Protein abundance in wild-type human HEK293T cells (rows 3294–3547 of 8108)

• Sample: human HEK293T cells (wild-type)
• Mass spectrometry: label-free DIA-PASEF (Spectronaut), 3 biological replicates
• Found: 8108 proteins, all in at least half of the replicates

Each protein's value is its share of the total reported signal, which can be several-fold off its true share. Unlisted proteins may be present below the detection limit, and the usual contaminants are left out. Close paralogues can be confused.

3294. SBNO1 – Protein strawberry notch homolog 1: 45 ppm
3295. RUFY2 – RUN and FYVE domain-containing protein 2: 45 ppm
3296. TJP2 – Tight junction protein 2: 45 ppm
3297. NUDT16 – U8 snoRNA-decapping enzyme: 45 ppm
3298. SAMD1 – Sterile alpha motif domain-containing protein 1: 45 ppm
3299. EED – Embryonic ectoderm development: 45 ppm
3300. LRRFIP2 – Leucine-rich repeat flightless-interacting protein 2: 45 ppm
3301. PPP4C – Serine/threonine-protein phosphatase 4 catalytic subunit: 45 ppm
3302. CHAMP1 – Chromosome alignment-maintaining phosphoprotein 1: 45 ppm
3303. IFIT5 – Interferon-induced protein with tetratricopeptide repeats 5: 45 ppm
3304. TFB2M – Dimethyladenosine transferase 2, mitochondrial: 45 ppm
3305. ZFC3H1 – Zinc finger C3H1 domain-containing protein: 45 ppm
3306. PRKACA – cAMP-dependent protein kinase catalytic subunit alpha: 45 ppm
3307. BIRC5 – Baculoviral IAP repeat-containing protein 5: 45 ppm
3308. EXOC6 – Exocyst complex component 6: 45 ppm
3309. HDHD2 – Haloacid dehalogenase-like hydrolase domain-containing protein 2: 45 ppm
3310. GLYR1 – Cytokine-like nuclear factor N-PAC: 45 ppm
3311. BLOC1S4 – Biogenesis of lysosome-related organelles complex 1 subunit 4: 45 ppm
3312. THAP12 – 52 kDa repressor of the inhibitor of the protein kinase: 45 ppm
3313. CCNK – Cyclin-K: 45 ppm
3314. AGO2 – Protein argonaute-2: 45 ppm
3315. TAOK1 – Serine/threonine-protein kinase TAO1: 45 ppm
3316. KIF2C – Kinesin-like protein KIF2C: 45 ppm
3317. APOBEC3C – DNA dC->dU-editing enzyme APOBEC-3C: 45 ppm
3318. NAA30 – N-alpha-acetyltransferase 30: 45 ppm
3319. PCYT2 – Ethanolamine-phosphate cytidylyltransferase: 45 ppm
3320. RAP2A – Ras-related protein Rap-2a: 45 ppm
3321. GNA11 – Guanine nucleotide-binding protein subunit alpha-11: 45 ppm
3322. SMAD4 – Mothers against decapentaplegic homolog 4: 45 ppm
3323. GGA2 – ADP-ribosylation factor-binding protein GGA2: 45 ppm
3324. NME4 – Nucleoside diphosphate kinase, mitochondrial: 44 ppm
3325. SELENOF – Selenoprotein F: 44 ppm
3326. SUFU – Suppressor of fused homolog: 44 ppm
3327. MYO1E – Unconventional myosin-Ie: 44 ppm
3328. B3KX86 – cDNA FLJ44973 fis, clone BRAWH3001638, highly similar to Sentrin-specific protease 6: 44 ppm
3329. A8K0B6 – ceramidase: 44 ppm
3330. TMEM165 – Putative divalent cation/proton antiporter TMEM165: 44 ppm
3331. VAMP8 – Vesicle-associated membrane protein 8: 44 ppm
3332. METTL26 – Methyltransferase-like 26: 44 ppm
3333. B4DPY0 – Glutathione peroxidase: 44 ppm
3334. GOSR2 – Golgi SNAP receptor complex member 2: 44 ppm
3335. MIOS – GATOR2 complex protein MIOS: 44 ppm
3336. PRPF38A – Pre-mRNA-splicing factor 38A: 44 ppm
3337. B0FTY2 – NudC-like protein: 44 ppm
3338. TBL1X – F-box-like/WD repeat-containing protein TBL1X: 44 ppm
3339. SEC61G – Protein transport protein Sec61 subunit gamma: 44 ppm
3340. GNB1L – Guanine nucleotide-binding protein subunit beta-like protein 1: 44 ppm
3341. HSPA12A – Heat shock 70 kDa protein 12A: 44 ppm
3342. RCOR1 – REST corepressor 1: 44 ppm
3343. CHURC1-FNTB – Protein farnesyltransferase subunit beta: 44 ppm
3344. PTBP3 – Polypyrimidine tract-binding protein 3: 44 ppm
3345. KIFC1 – Kinesin-like protein KIFC1: 44 ppm
3346. INPP4A – Inositol polyphosphate-4-phosphatase type I A: 44 ppm
3347. SPG21 – Maspardin: 44 ppm
3348. ZNF280C – Zinc finger protein 280C: 44 ppm
3349. PARVA – Alpha-parvin: 44 ppm
3350. CASP2 – Caspase-2: 44 ppm
3351. RDH11 – Retinol dehydrogenase 11: 44 ppm
3352. ZZEF1 – Zinc finger ZZ-type and EF-hand domain-containing protein 1: 44 ppm
3353. ZNF318 – Zinc finger protein 318: 44 ppm
3354. CSRP2 – Cysteine and glycine-rich protein 2: 44 ppm
3355. HLTF – Helicase-like transcription factor: 44 ppm
3356. ARMCX3 – Armadillo repeat-containing X-linked protein 3: 43 ppm
3357. AVEN – Cell death regulator Aven: 43 ppm
3358. CENPF – Centromere protein F: 43 ppm
3359. CROT – Peroxisomal carnitine O-octanoyltransferase: 43 ppm
3360. NDUFS7 – NADH dehydrogenase [ubiquinone] iron-sulfur protein 7, mitochondrial: 43 ppm
3361. CRCP – DNA-directed RNA polymerase III subunit RPC9: 43 ppm
3362. TP53BP2 – Apoptosis-stimulating of p53 protein 2: 43 ppm
3363. GPATCH1 – G patch domain-containing protein 1: 43 ppm
3364. PCNT – Pericentrin: 43 ppm
3365. GGA1 – ADP-ribosylation factor-binding protein GGA1: 43 ppm
3366. MT2A – Metallothionein-2: 43 ppm
3367. PDIA5 – Protein disulfide-isomerase A5: 43 ppm
3368. RBM15B – Putative RNA-binding protein 15B: 43 ppm
3369. EMC3 – ER membrane protein complex subunit 3: 43 ppm
3370. MRRF – Ribosome-recycling factor, mitochondrial: 43 ppm
3371. CRBN – Protein cereblon: 43 ppm
3372. NEDD4 – E3 ubiquitin-protein ligase NEDD4: 43 ppm
3373. LBR – Delta(14)-sterol reductase LBR: 43 ppm
3374. PALD1 – Paladin: 43 ppm
3375. NCAPH2 – Condensin-2 complex subunit H2: 43 ppm
3376. DHCR7 – 7-dehydrocholesterol reductase: 43 ppm
3377. TRAPPC5 – Trafficking protein particle complex subunit 5: 43 ppm
3378. ARHGAP5 – Rho GTPase-activating protein 5: 43 ppm
3379. ARSA – Arylsulfatase A: 43 ppm
3380. EXOC6B – Exocyst complex component 6B: 43 ppm
3381. LIN9 – Protein lin-9 homolog: 43 ppm
3382. FBXO7 – F-box only protein 7: 43 ppm
3383. ACSS1 – Acetyl-coenzyme A synthetase 2-like, mitochondrial: 43 ppm
3384. TBC1D5 – TBC1 domain family, member 5, isoform CRA_a: 43 ppm
3385. PLIN2 – Perilipin-2: 43 ppm
3386. MAP2K7 – Dual specificity mitogen-activated protein kinase kinase 7: 43 ppm
3387. FXN – Frataxin, mitochondrial: 43 ppm
3388. PTPRG – Receptor-type tyrosine-protein phosphatase gamma: 43 ppm
3389. INTS11 – Integrator complex subunit 11: 43 ppm
3390. DDX59 – Probable ATP-dependent RNA helicase DDX59: 43 ppm
3391. WNK1 – non-specific serine/threonine protein kinase: 43 ppm
3392. CREB1 – Cyclic AMP-responsive element-binding protein 1: 43 ppm
3393. UFC1 – Ubiquitin-fold modifier-conjugating enzyme 1: 43 ppm
3394. SDAD1 – Protein SDA1 homolog: 43 ppm
3395. BUB1B – Mitotic checkpoint serine/threonine-protein kinase BUB1 beta: 43 ppm
3396. BAG3 – BAG family molecular chaperone regulator 3: 43 ppm
3397. PBRM1 – Protein polybromo-1: 43 ppm
3398. PARVB – Beta-parvin: 43 ppm
3399. URI1 – Unconventional prefoldin RPB5 interactor 1: 43 ppm
3400. NUDT12 – NAD-capped RNA hydrolase NUDT12: 43 ppm
3401. COG6 – Conserved oligomeric Golgi complex subunit 6: 43 ppm
3402. LYN – Tyrosine-protein kinase Lyn: 43 ppm
3403. YOD1 – Ubiquitin thioesterase OTU1: 43 ppm
3404. C2CD3 – C2 domain-containing protein 3: 43 ppm
3405. ME1 – NADP-dependent malic enzyme: 43 ppm
3406. DMAP1 – DNA methyltransferase 1-associated protein 1: 43 ppm
3407. POLE3 – DNA polymerase epsilon subunit 3: 43 ppm
3408. VPS13A – Intermembrane lipid transfer protein VPS13A: 43 ppm
3409. RAB23 – Ras-related protein Rab-23: 43 ppm
3410. VAV2 – Guanine nucleotide exchange factor VAV2: 42 ppm
3411. DNAJC21 – DnaJ homolog subfamily C member 21: 42 ppm
3412. TBP – TATA-box-binding protein: 42 ppm
3413. KDM5C – Lysine-specific demethylase 5C: 42 ppm
3414. AP1S2 – AP-1 complex subunit sigma-2: 42 ppm
3415. CLIP1 – CAP-Gly domain-containing linker protein 1: 42 ppm
3416. TOM1L2 – TOM1-like protein 2: 42 ppm
3417. PHKA2 – Phosphorylase b kinase regulatory subunit alpha, liver isoform: 42 ppm
3418. HOOK1 – Protein Hook homolog 1: 42 ppm
3419. BCL7B – B-cell CLL/lymphoma 7 protein family member B: 42 ppm
3420. KIN – DNA/RNA-binding protein KIN17: 42 ppm
3421. CNOT10 – CCR4-NOT transcription complex subunit 10: 42 ppm
3422. CCNA2 – Cyclin-A2: 42 ppm
3423. GAN – Gigaxonin: 42 ppm
3424. SCO1 – Protein SCO1 homolog, mitochondrial: 42 ppm
3425. SMYD3 – Histone-lysine N-methyltransferase SMYD3: 42 ppm
3426. GCAT – 2-amino-3-ketobutyrate coenzyme A ligase, mitochondrial: 42 ppm
3427. TRUB1 – Pseudouridylate synthase TRUB1: 42 ppm
3428. RACGAP1 – Rac GTPase-activating protein 1: 42 ppm
3429. PRKAB1 – 5'-AMP-activated protein kinase subunit beta-1: 42 ppm
3430. VPS50 – Syndetin: 42 ppm
3431. CHD8 – Chromodomain-helicase-DNA-binding protein 8: 42 ppm
3432. EZH2 – Histone-lysine N-methyltransferase EZH2: 42 ppm
3433. NSUN6 – tRNA (cytosine(72)-C(5))-methyltransferase NSUN6: 42 ppm
3434. OSBP2 – Oxysterol-binding protein 2: 42 ppm
3435. DLG1 – Disks large homolog 1: 42 ppm
3436. CMC2 – COX assembly mitochondrial protein 2 homolog: 42 ppm
3437. TADA1 – Transcriptional adapter 1: 42 ppm
3438. DNAJC10 – DnaJ homolog subfamily C member 10: 42 ppm
3439. RPE – Ribulose-phosphate 3-epimerase: 42 ppm
3440. WASHC3 – WASH complex subunit 3: 42 ppm
3441. FUCA2 – Plasma alpha-L-fucosidase: 42 ppm
3442. C0LQF2 – deoxyribonuclease II: 42 ppm
3443. THEM4 – Acyl-coenzyme A thioesterase THEM4: 42 ppm
3444. UBE2H – Ubiquitin-conjugating enzyme E2 H: 42 ppm
3445. ERBIN – Erbin: 42 ppm
3446. DENND6A – Protein DENND6A: 42 ppm
3447. SNX8 – Sorting nexin-8: 42 ppm
3448. MAEA – E3 ubiquitin-protein transferase MAEA: 41 ppm
3449. LENG8 – Leukocyte receptor cluster member 8: 41 ppm
3450. DSP – Desmoplakin: 41 ppm
3451. PGM2L1 – Glucose 1,6-bisphosphate synthase: 41 ppm
3452. GPC4 – Glypican-4: 41 ppm
3453. FBXL18 – F-box/LRR-repeat protein 18: 41 ppm
3454. GOLGA4 – Golgin subfamily A member 4: 41 ppm
3455. FTH1 – Ferritin heavy chain: 41 ppm
3456. GID4 – Glucose-induced degradation protein 4 homolog: 41 ppm
3457. TATDN3 – Deoxyribonuclease TATDN3: 41 ppm
3458. DUSP12 – Dual specificity protein phosphatase 12: 41 ppm
3459. A8K818 – cDNA FLJ75784, highly similar to Homo sapiens CD3E antigen, epsilon polypeptide associated protein (CD3EAP), mRNA: 41 ppm
3460. TASOR – Protein TASOR: 41 ppm
3461. TMEM43 – Transmembrane protein 43: 41 ppm
3462. ZBTB21 – Zinc finger and BTB domain-containing protein 21: 41 ppm
3463. VPS11 – Vacuolar protein sorting-associated protein 11 homolog: 41 ppm
3464. DICER1 – Endoribonuclease Dicer: 41 ppm
3465. A8K3W9 – cDNA FLJ77842: 41 ppm
3466. CCDC137 – Coiled-coil domain-containing protein 137: 41 ppm
3467. AURKB – Aurora kinase B: 41 ppm
3468. CTSL – Procathepsin L: 41 ppm
3469. LNPK – Endoplasmic reticulum junction formation protein lunapark: 41 ppm
3470. PML – Protein PML: 41 ppm
3471. VPS13C – Intermembrane lipid transfer protein VPS13C: 41 ppm
3472. UBE2V1 – Ubiquitin-conjugating enzyme E2 variant 1: 41 ppm
3473. UBXN4 – UBX domain-containing protein 4: 41 ppm
3474. MAN2B1 – Lysosomal alpha-mannosidase: 41 ppm
3475. STRN – Striatin: 41 ppm
3476. EIF2B3 – Translation initiation factor eIF2B subunit gamma: 41 ppm
3477. TMED2 – Transmembrane emp24 domain-containing protein 2: 41 ppm
3478. DCUN1D1 – DCN1-like protein 1: 41 ppm
3479. ZBTB10 – Zinc finger and BTB domain-containing protein 10: 41 ppm
3480. GINS4 – DNA replication complex GINS protein SLD5: 41 ppm
3481. BRCC3 – Lys-63-specific deubiquitinase BRCC36: 41 ppm
3482. RSL24D1 – Probable ribosome biogenesis protein RLP24: 41 ppm
3483. DSN1 – Kinetochore-associated protein DSN1 homolog: 41 ppm
3484. AFF4 – AF4/FMR2 family member 4: 41 ppm
3485. MAP4K5 – Mitogen-activated protein kinase kinase kinase kinase 5: 41 ppm
3486. DNAJC3 – DnaJ homolog subfamily C member 3: 41 ppm
3487. ISY1 – Pre-mRNA-splicing factor ISY1 homolog: 41 ppm
3488. REXO4 – RNA exonuclease 4: 41 ppm
3489. PHF10 – PHD finger protein 10: 41 ppm
3490. TIA1 – Cytotoxic granule associated RNA binding protein TIA1: 41 ppm
3491. DPH6 – Diphthine--ammonia ligase: 41 ppm
3492. COG8 – Conserved oligomeric Golgi complex subunit 8: 41 ppm
3493. REPS1 – RalBP1-associated Eps domain-containing protein 1: 41 ppm
3494. HSPA1L – Heat shock 70 kDa protein 1-like: 41 ppm
3495. RINT1 – RAD50-interacting protein 1: 41 ppm
3496. CCDC59 – Thyroid transcription factor 1-associated protein 26: 41 ppm
3497. PRR4 – Proline-rich protein 4: 41 ppm
3498. IQGAP3 – Ras GTPase-activating-like protein IQGAP3: 41 ppm
3499. GCLC – Glutamate--cysteine ligase catalytic subunit: 41 ppm
3500. FAM169A – Soluble lamin-associated protein of 75 kDa: 41 ppm
3501. ECD – Protein ecdysoneless homolog: 41 ppm
3502. APAF1 – Apoptotic protease-activating factor 1: 40 ppm
3503. KNOP1 – Lysine-rich nucleolar protein 1: 40 ppm
3504. MDP1 – Magnesium-dependent phosphatase 1: 40 ppm
3505. DYNC2I2 – Cytoplasmic dynein 2 intermediate chain 2: 40 ppm
3506. PPFIBP1 – Liprin-beta-1: 40 ppm
3507. RBM6 – RNA-binding protein 6: 40 ppm
3508. RABEPK – Rab9 effector protein with kelch motifs: 40 ppm
3509. POR – NADPH--cytochrome P450 reductase: 40 ppm
3510. RTF2 – Replication termination factor 2: 40 ppm
3511. ASF1A – Histone chaperone ASF1A: 40 ppm
3512. PRKCD – Protein kinase C delta type: 40 ppm
3513. ASL – Argininosuccinate lyase: 40 ppm
3514. HERC2 – E3 ubiquitin-protein ligase HERC2: 40 ppm
3515. ITGB1 – Integrin beta-1: 40 ppm
3516. MRPL2 – Large ribosomal subunit protein uL2m: 40 ppm
3517. HAUS2 – HAUS augmin-like complex subunit 2: 40 ppm
3518. GOLGB1 – Golgin B1: 40 ppm
3519. STK10 – Serine/threonine-protein kinase 10: 40 ppm
3520. CNOT4 – CCR4-NOT transcription complex subunit 4: 40 ppm
3521. LAMTOR1 – Ragulator complex protein LAMTOR1: 40 ppm
3522. EXD2 – Exonuclease 3'-5' domain-containing protein 2: 40 ppm
3523. KTI12 – Protein KTI12 homolog: 40 ppm
3524. STAT2 – Signal transducer and activator of transcription 2: 40 ppm
3525. L1RE1 – LINE-1 retrotransposable element ORF1 protein: 40 ppm
3526. H1-6 – Histone H1t: 40 ppm
3527. OSBPL8 – Oxysterol-binding protein-related protein 8: 40 ppm
3528. MXRA7 – Matrix-remodeling-associated protein 7: 40 ppm
3529. MED27 – Mediator of RNA polymerase II transcription subunit 27: 40 ppm
3530. RELCH – RAB11 binding and LisH domain, coiled-coil and HEAT repeat containing: 40 ppm
3531. UBXN6 – UBX domain-containing protein 6: 40 ppm
3532. RAD9A – Cell cycle checkpoint control protein RAD9A: 40 ppm
3533. RB1 – Retinoblastoma-associated protein: 40 ppm
3534. SLC12A9 – Solute carrier family 12 member 9: 40 ppm
3535. RWDD1 – RWD domain-containing protein 1: 40 ppm
3536. AMDHD2 – N-acetylglucosamine-6-phosphate deacetylase: 40 ppm
3537. GON4L – GON-4-like protein: 40 ppm
3538. WASL – Actin nucleation-promoting factor WASL: 40 ppm
3539. DENND4C – DENN domain-containing protein 4C: 40 ppm
3540. WASF2 – Actin-binding protein WASF2: 40 ppm
3541. FUOM – Fucose mutarotase: 40 ppm
3542. MAP7D2 – MAP7 domain-containing protein 2: 40 ppm
3543. TMED5 – Transmembrane emp24 domain-containing protein 5: 40 ppm
3544. TENT4B – Terminal nucleotidyltransferase 4B: 40 ppm
3545. TPD52L1 – Tumor protein D53: 40 ppm
3546. ZMYM4 – Zinc finger MYM-type protein 4: 40 ppm
3547. KIAA0415 – KIAA0415 gene product: 40 ppm